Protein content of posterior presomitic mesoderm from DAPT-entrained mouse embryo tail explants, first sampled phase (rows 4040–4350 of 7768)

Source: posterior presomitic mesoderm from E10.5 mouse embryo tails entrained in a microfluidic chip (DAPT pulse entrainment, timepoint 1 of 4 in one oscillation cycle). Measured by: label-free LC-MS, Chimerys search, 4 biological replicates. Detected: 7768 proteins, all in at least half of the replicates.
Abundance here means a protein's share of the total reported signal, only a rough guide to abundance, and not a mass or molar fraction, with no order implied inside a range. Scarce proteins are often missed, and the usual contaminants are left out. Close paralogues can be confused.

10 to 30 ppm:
• 2410002F23Rik – RIKEN cDNA 2410002F23 gene
• 2700097O09Rik – RIKEN cDNA 2700097O09
• A0A0A0U6W1 – Envelope protein
• Aasdhppt – L-aminoadipate-semialdehyde dehydrogenase-phosphopantetheinyl transferase
• Acap2 – Centaurin beta 2
• Acbd6 – Acyl-Coenzyme A binding domain containing 6
• Acsf3 – Malonate--CoA ligase ACSF3, mitochondrial
• Ada – Ada protein
• Adat1 – tRNA-specific adenosine deaminase 1
• Afg3l1 – Mitochondrial inner membrane m-AAA protease component AFG3L1
• Aftph – Aftiphilin
• Ago1 – Protein argonaute-1
• Agpat4 – 1-acyl-sn-glycerol-3-phosphate acyltransferase delta
• Akt3 – Thymoma viral proto-oncogene 3
• Alkbh8 – tRNA (carboxymethyluridine(34)-5-O)-methyltransferase ALKBH8
• Amacr – Alpha-methylacyl-CoA racemase
• Ammecr1 – Nuclear protein AMMECR1
• Ankrd50 – Ankyrin repeat domain 50
• Ap1s1 – AP-1 complex subunit sigma-1A
• Ap4m1 – Putative uncharacterized protein
• Aplf – Aprataxin and PNK-like factor
• Apoh – Beta-2-glycoprotein 1
• Arid4a – AT-rich interactive domain-containing protein 4A
• Arl6 – ADP-ribosylation factor-like protein 6
• Arl6ip1 – Putative uncharacterized protein
• Armcx2 – Armadillo repeat-containing X-linked protein 2
• Arpc5 – Actin-related protein 2/3 complex subunit 5
• Arpin – Arpin
• Arrb2 – Arrestin, beta 2
• Asap1 – Arf-GAP with SH3 domain, ANK repeat and PH domain-containing protein 1
• Atp2c1 – Calcium-transporting ATPase
• Atp6ap2 – Renin receptor
• Auts2 – Autism susceptibility gene 2 protein homolog
• Bach1 – BTB and CNC homology 1
• Bcar1 – Putative uncharacterized protein
• Bend3 – BEN domain-containing protein 3
• Bicd2 – Protein bicaudal D homolog 2
• Bltp3b – Bridge-like lipid transfer protein family member 3B
• Bmp1 – Bone morphogenetic protein 1
• Ca13 – Carbonic anhydrase 13
• Calcoco1 – Calcium-binding and coiled-coil domain-containing protein 1
• Cap2 – Adenylyl cyclase-associated protein 2
• Casp7 – Caspase-7
• Ccdc167 – Coiled-coil domain-containing protein 167
• Ccdc186 – Coiled-coil domain-containing protein 186
• Ccdc61 – Centrosomal protein CCDC61
• Ccnk – Cyclin-K
• Ccz1 – Vacuolar fusion protein CCZ1 homolog
• Cdc45 – Cell division cycle 45 homolog (S. cerevisiae)-like
• Cdca5 – Sororin
• Cdyl – Chromodomain Y-like protein
• Cenpa – Histone H3-like centromeric protein A
• Cep170b – Centrosomal protein of 170 kDa protein B
• Chek2 – Serine/threonine-protein kinase Chk2
• Chmp7 – Charged multivesicular body protein 7
• Chn1 – N-chimaerin
• Chst15 – Carbohydrate sulfotransferase 15
• Cog6 – Conserved oligomeric Golgi complex subunit 6
• Cog8 – Conserved oligomeric Golgi complex subunit 8
• Coil – Coilin
• Commd9 – COMM domain-containing protein 9
• Csnk1g2 – Casein kinase 1, gamma 2
• Cst3 – Cystatin-C
• Cthrc1 – Collagen triple helix repeat containing 1
• Cybc1 – Cytochrome b-245 chaperone 1
• Cyp20a1 – Cytochrome P450 20A1
• Dag1 – Dystroglycan 1
• Dcp2 – Putative uncharacterized protein
• Ddx28 – Probable ATP-dependent RNA helicase DDX28
• Ddx49 – Probable ATP-dependent RNA helicase DDX49
• Dip2b – Disco-interacting protein 2 homolog B
• Dixdc1 – Dixin
• Dmac2l – ATP synthase subunit s, mitochondrial
• Dnajc21 – DnaJ homolog subfamily C member 21
• Dnajc24 – DnaJ homolog subfamily C member 24
• Dohh – Deoxyhypusine hydroxylase
• Dpcd – Protein DPCD
• Dph2 – 2-(3-amino-3-carboxypropyl)histidine synthase subunit 2
• Ecd – Protein ecdysoneless homolog
• Eef1akmt2 – EEF1A lysine methyltransferase 2
• Eif1ad – Probable RNA-binding protein EIF1AD
• Elavl2 – ELAV-like protein
• Elp5 – Elongator complex protein 5
• Elp6 – Elongator complex protein 6
• Enoph1 – Enolase-phosphatase E1
• Epc2 – Enhancer of polycomb homolog 2
• Epdr1 – Mammalian ependymin-related protein 1
• Erbb2 – Receptor tyrosine-protein kinase erbB-2
• Ero1b – ERO1-like beta (S. cerevisiae)
• Ess2 – Expressed sequence 2 embryonic lethal, isoform CRA_a
• Evl – Ena/VASP-like protein
• Evx1 – Homeobox even-skipped homolog protein 1
• Fam169a – Soluble lamin-associated protein of 75 kDa
• Fam76b – Protein FAM76B
• Fbxl15 – F-box/LRR-repeat protein 15
• Fer – Tyrosine-protein kinase Fer
• Fgd4 – FYVE, RhoGEF and PH domain-containing protein 4
• Fhl2 – Four and a half LIM domains 2, isoform CRA_a
• Fkbp11 – Peptidyl-prolyl cis-trans isomerase FKBP11
• Fkbp15 – FK506-binding protein 15
• Gab1 – GRB2-associated-binding protein 1
• Gabpb1 – GA-binding protein subunit beta-1
• Galnt2 – Polypeptide N-acetylgalactosaminyltransferase
• Gcfc2 – Intron Large complex component GCFC2
• Gclm – Glutamate--cysteine ligase regulatory subunit
• Gemin2 – Gem-associated protein 2
• Gemin6 – Gem-associated protein 6
• Gga3 – ADP-ribosylation factor-binding protein GGA3
• Gins2 – DNA replication complex GINS protein PSF2
• Glmn – Glomulin
• Gm50364 – Haloacid dehalogenase-like hydrolase domain-containing protein 2
• Gne – Bifunctional UDP-N-acetylglucosamine 2-epimerase/N-acetylmannosamine kinase
• Gosr1 – Golgi SNAP receptor complex member 1
• Gpalpp1 – GPALPP motifs-containing protein 1
• Gstk1 – Glutathione S-transferase kappa 1
• Hagh – Hydroxyacyl glutathione hydrolase
• Haus8 – HAUS augmin-like complex subunit 8
• Heatr5b – HEAT repeat-containing protein 5B
• Hexb – Beta-hexosaminidase
• Hif1an – Hypoxia-inducible factor 1-alpha inhibitor
• Hjurp – Holliday junction recognition protein
• Homer1 – Homer protein homolog 1
• Hoxb9 – Homeobox protein Hox-B9
• Ift172 – Intraflagellar transport protein 172 homolog
• Igsf9 – Protein turtle homolog A
• Iscu – Iron-sulfur cluster assembly enzyme ISCU
• Kank2 – KN motif and ankyrin repeat domain-containing protein 2
• Kansl3 – KAT8 regulatory NSL complex subunit 3
• Katna1 – Katanin p60 ATPase-containing subunit A1
• Kctd5 – MKIAA4250 protein
• Kdm4b – Lysine-specific demethylase 4B
• Kdm5c – Lysine-specific demethylase 5C
• Kif16b – Kinesin superfamily protein 16B
• Kif7 – Kinesin-like protein KIF7
• Klhdc2 – Kelch domain-containing protein 2
• Klhl11 – Kelch-like 11 (Drosophila)
• Lactb2 – Endoribonuclease LACTB2
• Lad1 – Ladinin-1
• Leng8 – Leukocyte receptor cluster (LRC) member 8, isoform CRA_a
• Lgalsl – Galectin-related protein
• Lman2l – Lectin, mannose-binding 2-like, isoform CRA_b
• Lrch1 – Putative uncharacterized protein
• Man1a – Mannosidase 1, alpha
• Man2c1 – Alpha-mannosidase
• Map3k3 – Mitogen-activated protein kinase kinase kinase 3
• Marchf5 – E3 ubiquitin-protein ligase MARCHF5
• Mbd1 – Methyl-CpG-binding domain protein 1
• Med14 – Mediator of RNA polymerase II transcription subunit 14
• Med15 – Mediator of RNA polymerase II transcription subunit 15
• Mettl1 – tRNA (guanine-N(7)-)-methyltransferase
• Mettl4 – N(6)-adenine-specific methyltransferase METTL4
• Mff – Uncharacterized protein
• Mgrn1 – E3 ubiquitin-protein ligase MGRN1
• mKIAA0531 – Kinesin-like protein
• Mmgt1 – ER membrane protein complex subunit 5
• Mpp1 – Membrane protein, palmitoylated
• Mpp2 – MAGUK p55 subfamily member 2
• Mpp7 – MAGUK p55 subfamily member 7
• Mrgbp – MRG/MORF4L-binding protein
• Mrpl17 – Large ribosomal subunit protein bL17m
• Mrpl43 – 39S ribosomal protein L43, mitochondrial
• Mrpl49 – Large ribosomal subunit protein mL49
• Mrps10 – 28S ribosomal protein S10, mitochondrial
• Mrps18a – 28S ribosomal protein S18a, mitochondrial
• Mrps21 – MCG16762, isoform CRA_a
• Mtif2 – Translation initiation factor IF-2, mitochondrial
• Myo1c – Unconventional myosin-Ic
• Myo6 – Unconventional myosin-VI
• Naga – Putative uncharacterized protein
• Ncaph2 – Condensin-2 complex subunit H2
• Ncdn – Neurochondrin
• Ndufa3 – NADH dehydrogenase [ubiquinone] 1 alpha subcomplex subunit 3
• Necap1 – MFLJ00061 protein
• Nepro – Nucleolus and neural progenitor protein
• Neurl4 – Neuralized-like protein 4
• Nfx1 – Transcriptional repressor NF-X1
• Nktr – NK-tumor recognition protein
• Nprl3 – Putative uncharacterized protein
• Nradd – Death domain-containing membrane protein NRADD
• Nsd3 – Histone-lysine N-methyltransferase
• Nsl1 – Kinetochore-associated protein NSL1 homolog
• Nsmce1 – Non-SMC element 1 homolog (S. cerevisiae), isoform CRA_b
• Nsun5 – 28S rRNA (cytosine-C(5))-methyltransferase
• Nudt14 – Uridine diphosphate glucose pyrophosphatase NUDT14
• Ocrl – Inositol polyphosphate 5-phosphatase OCRL
• Orc3 – Putative uncharacterized protein
• Orc4 – Origin recognition complex subunit 4
• Orc5 – Origin recognition complex subunit 5
• Osbpl3 – Oxysterol-binding protein
• Osbpl6 – Oxysterol-binding protein-related protein 6
• Ovca2 – Esterase OVCA2
• Oxnad1 – Oxidoreductase NAD-binding domain-containing protein 1
• Pacsin3 – Protein kinase C and casein kinase substrate in neurons 3, isoform CRA_a
• Paox – Peroxisomal N1-acetyl-spermine/spermidine
• Pard6g – Partitioning defective 6 homolog gamma
• Patl1 – Protein PAT1 homolog 1
• Pcbd2 – Pterin-4-alpha-carbinolamine dehydratase 2
• Pcolce – Procollagen C-endopeptidase enhancer 1
• Pde6d – Retinal rod rhodopsin-sensitive cGMP 3',5'-cyclic phosphodiesterase subunit delta
• Pecr – Peroxisomal trans-2-enoyl-CoA reductase
• Phyhipl – Phytanoyl-CoA hydroxylase-interacting protein-like
• Pigb – GPI alpha-1,2-mannosyltransferase 3
• Pigs – GPI-anchor transamidase component PIGS
• Pithd1 – PITH domain-containing protein 1
• Pld3 – 5'-3' exonuclease PLD3
• Plekhf2 – Pleckstrin homology domain-containing family F member 2
• Plekhg3 – Pleckstrin homology domain-containing family G member 3
• Pls1 – Plastin-1
• Poglut3 – Protein O-glucosyltransferase 3
• Polr1d – DNA-directed RNA polymerases I and III subunit RPAC2
• Polr2j – DNA-directed RNA polymerase II subunit RPB11
• Polr3d – DNA-directed RNA polymerase III subunit RPC4
• Ppif – Peptidyl-prolyl cis-trans isomerase F, mitochondrial
• Ppil3 – Peptidyl-prolyl cis-trans isomerase-like 3
• Ppox – Protoporphyrinogen oxidase
• Ppp1r11 – Protein phosphatase 1 regulatory subunit 11
• Ppt2 – Lysosomal thioesterase PPT2
• Psmg3 – Proteasome assembly chaperone 3
• Psmg4 – Proteasome assembly chaperone 4
• Q3U6N9 – UPF0488 protein C8orf33 homolog
• Q5XFZ0 – UPF0711 protein C18orf21 homolog
• Q91Z58 – Uncharacterized protein C6orf132 homolog
• Qrsl1 – Glutamyl-tRNA(Gln) amidotransferase subunit A, mitochondrial
• Rabl2 – Rab-like protein 2A
• Rad1 – Cell cycle checkpoint protein RAD1
• Rad18 – E3 ubiquitin-protein ligase RAD18
• Ramac – RNA guanine-N7 methyltransferase activating subunit
• Reep5 – Receptor expression-enhancing protein
• Repin1 – Replication initiator 1
• Rere – Arginine-glutamic acid dipeptide repeats protein
• Ric8b – Chaperone Ric-8B
• Rictor – Rapamycin-insensitive companion of mTOR
• Rnf169 – E3 ubiquitin-protein ligase RNF169
• Rpp38 – Ribonuclease P protein subunit p38
• Rpusd4 – Pseudouridylate synthase RPUSD4, mitochondrial
• Rufy3 – Protein RUFY3
• Rybp – RING1 and YY1-binding protein
• S100a10 – Protein S100-A10
• Sap30l – Histone deacetylase complex subunit SAP30L
• Scamp3 – Secretory carrier-associated membrane protein
• Scd2 – Stearoyl-CoA desaturase 2
• Scfd2 – Putative uncharacterized protein
• Sdf4 – 45 kDa calcium-binding protein
• Sdhaf2 – Succinate dehydrogenase assembly factor 2, mitochondrial
• Septin10 – Septin 10
• Sh2b1 – SH2B adapter protein 1
• Sh3kbp1 – SH3 domain-containing kinase-binding protein 1
• Shcbp1 – SHC SH2 domain-binding protein 1
• Sirt2 – NAD-dependent protein deacetylase sirtuin-2
• Slc1a4 – Amino acid transporter
• Slc7a5 – Putative uncharacterized protein
• Smarcal1 – SWI/SNF-related matrix-associated actin-dependent regulator of chromatin subfamily A-like protein 1
• Smyd3 – Histone-lysine N-methyltransferase
• Snx4 – Sorting nexin-4
• Snx9 – Sorting nexin
• Spdl1 – Protein Spindly
• Sptlc2 – Serine palmitoyltransferase 2
• Srpk2 – SRSF protein kinase 2
• Ssbp3 – Single-stranded DNA-binding protein 3
• Stk38l – Serine/threonine-protein kinase 38-like
• Stxbp6 – Putative uncharacterized protein
• Sulf1 – Extracellular sulfatase Sulf-1
• Surf2 – Surfeit locus protein 2
• Tacc2 – Transforming acidic coiled-coil-containing protein 2
• Taf5l – TAF5-like RNA polymerase II p300/CBP-associated factor-associated factor 65 kDa subunit 5L
• Tdp2 – Tyrosyl-DNA phosphodiesterase 2
• Terf1 – Telomeric repeat-binding factor 1
• Terf2ip – Telomeric repeat-binding factor 2-interacting protein 1
• Tfap2a – Transcription factor AP-2-alpha
• Tfb1m – Dimethyladenosine transferase 1, mitochondrial
• Thap11 – THAP domain-containing protein 11
• Timm17b – Mitochondrial import inner membrane translocase subunit TIM17
• Tk1 – Thymidine kinase
• Tmed3 – Transmembrane emp24 domain-containing protein 3
• Tmem132a – Transmembrane protein 132A
• Tmf1 – TATA element modulatory factor
• Tnc – Tenascin
• Tnpo2 – Transportin-2
• Tom1 – Putative uncharacterized protein
• Tonsl – Nuclear factor of kappa light polypeptide gene enhancer in B-cells inhibitor-like 2
• Tprkb – EKC/KEOPS complex subunit Tprkb
• Trmt10a – tRNA methyltransferase 10 homolog A
• Trmt61a – tRNA (adenine(58)-N(1))-methyltransferase catalytic subunit TRMT61A
• Trnau1ap – tRNA selenocysteine 1-associated protein 1
• Trp53rkb – MCG14605, isoform CRA_c
• Tsc1 – Hamartin
• Tubb2a – Tubulin beta-2A chain
• Uba5 – Ubiquitin-like modifier-activating enzyme 5
• Uck2 – Uridine kinase
• Uevld – Ubiquitin-conjugating enzyme E2 variant 3
• Uri1 – Unconventional prefoldin RPB5 interactor
• Usp38 – Ubiquitin carboxyl-terminal hydrolase 38
• Usp50 – Putative ubiquitin carboxyl-terminal hydrolase 50
• Vil1 – Villin-1
• Vps33a – Vacuolar protein sorting-associated protein 33A
• Wdr83 – WD repeat domain-containing protein 83
• Wwc2 – Protein WWC2
• Yeats2 – YEATS domain-containing protein 2
• Zbed6 – Zinc finger BED domain-containing protein 6
• Zbtb16 – Zinc finger and BTB domain containing 16
• Zbtb33 – Zinc finger and BTB domain containing 33
• Zbtb8os – Protein archease
• Zfp266 – Zinc finger protein 266
• Zfpl1 – Zinc finger protein-like 1
• Zgpat – Zinc finger CCCH-type with G patch domain-containing protein
• Zmym3 – Zinc finger MYM-type protein 3
• Znf281 – Zinc finger protein 281
• Znf318 – Zinc finger protein 318
• Znf385a – Zinc finger protein 385A
• Znf740 – Zinc finger protein 740
• Znf768 – Zinc finger protein 768